Title: Deoxyuridine 5'-triphosphate nucleotidohydrolase (PF3D7_1127100) in Plasmodium falciparum

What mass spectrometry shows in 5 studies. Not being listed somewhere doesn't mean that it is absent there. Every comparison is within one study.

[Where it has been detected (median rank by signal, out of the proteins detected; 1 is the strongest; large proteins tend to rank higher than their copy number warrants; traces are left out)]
• stage V gametocytes | #100 of 2300 (1 study)
• asexual blood stage (Plasmodium falciparum with Homo sapiens) | #670 of 5900 (1 study)
• cultured cells | #610 of 3800 (2 studies, 410 to 810)
• cultured cells (Plasmodium falciparum with Homo sapiens) | #1700 of 2500 (1 study)

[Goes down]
• DPL deletion vs wild type, day 12 — Plasmodium falciparum IGP2 gametocytes in cultured human red blood cells — 1.8x (n=4)